== Carbonic anhydrase 4 (Ca4), Rattus norvegicus [P48284] ==

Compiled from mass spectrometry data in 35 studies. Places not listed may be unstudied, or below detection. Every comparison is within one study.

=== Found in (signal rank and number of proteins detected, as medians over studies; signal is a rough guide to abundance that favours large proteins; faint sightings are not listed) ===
lung | rank 340 of 5100 (3 studies, 320 to 560)
heart primordium | rank 1100 of 7200 (1 study)
kidney tubules | rank 1200 of 5900 (1 study)
kidney | rank 1200 of 4000 (6 studies, 1000 to 1700)
bone marrow mesenchymal stromal cells | rank 1700 of 7300 (1 study)
urine | rank 900 of 1900 (1 study)
heart left ventricle | rank 1400 of 3400 (3 studies, 1200 to 1600)
skeletal muscle | rank 1000 of 1700 (1 study)
frontal cortex | rank 2100 of 6700 (1 study)
heart | rank 1800 of 4200 (7 studies, 870 to 2600)
glomerulus | rank 2200 of 6200 (1 study)
brain | rank 1700 of 2800 (5 studies, 1300 to 2400)
medial prefrontal cortex | rank 2200 of 4500 (1 study)
hippocampus | rank 2700 of 5600 (5 studies, 2200 to 3900)
cerebral cortex | rank 2300 of 3900 (1 study)
spinal cord | rank 3400 of 6200 (3 studies, 3100 to 3800)
neurointermediate lobe of pituitary | rank 3700 of 7000 (1 study)

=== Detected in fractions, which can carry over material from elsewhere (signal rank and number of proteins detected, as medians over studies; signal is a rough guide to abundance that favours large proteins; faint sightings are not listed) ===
NCI-H358 cells in decellularized lung scaffold, extracellular matrix extract (Homo sapiens with Rattus norvegicus) | rank 590 of 3000 (1 study)
brain, synaptic vesicles | rank 750 of 3200 (1 study)
frontal cortex, synaptosomes | rank 1900 of 6700 (1 study)

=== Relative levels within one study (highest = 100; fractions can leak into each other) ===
lung 100, heart 27, skeletal muscle 17, brain 17, down to kidney 17
lung 100, kidney 28, skeletal muscle 12
microvascular fragment spheroids 100, angiotumoroids 13

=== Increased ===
angiotumoroid (tumor cells plus microvascular fragments) vs tumor cell spheroid — angiotumoroids of primary rat breast tumor cells co-cultured with adipose-derived microvascular fragments in low-attachment culture vs spheroids of primary rat breast tumor cells grown in low-attachment culture — quantified only in Angiotumoroid (n=4)
Rbm20 knockout vs wild type — ventricular heart tissue of 3-week-old rats — 2.1x (n=8)

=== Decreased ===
angiotumoroid (tumor cells plus microvascular fragments) vs microvascular fragment spheroid — angiotumoroids of primary rat breast tumor cells co-cultured with adipose-derived microvascular fragments in low-attachment culture vs spheroids of rat adipose-derived microvascular fragments grown in low-attachment culture — 7.2x (n=4)

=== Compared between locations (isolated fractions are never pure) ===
synaptic vesicle fraction vs synaptosome fraction — Rattus norvegicus brain — 4.1x lower (n=3)
kidney vs lung — Rattus norvegicus — 5.4x lower (n=8, technical repeats)
kidney vs liver — Rattus norvegicus — quantified only in kidney (n=3)
tubules vs glomeruli, after ex vivo perifusion — Rattus norvegicus — 2.6x higher (n=3)
lung vs kidney — Rattus norvegicus — 3.4x higher (n=4)
leg muscle vs kidney — Rattus norvegicus — 2.2x lower (n=4)
testis vs kidney — Rattus norvegicus — quantified only in kidney (n=4)